**Macaca fascicularis FAAH, fatty acid amide hydrolase [A0A2K5WS51]**

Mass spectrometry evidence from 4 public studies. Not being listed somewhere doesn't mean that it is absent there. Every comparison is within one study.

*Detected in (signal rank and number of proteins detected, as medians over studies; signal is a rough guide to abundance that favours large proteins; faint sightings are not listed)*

sperm [#200 of 1500 (1 study)]
liver [#1400 of 4300 (1 study)]
spinal cord [#1700 of 5200 (1 study)]
cerebral cortex [#2000 of 5300 (1 study)]

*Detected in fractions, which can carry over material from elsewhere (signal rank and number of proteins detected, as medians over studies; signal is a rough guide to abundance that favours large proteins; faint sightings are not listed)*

cerebral cortex, synaptosomes [#2300 of 7900 (1 study)]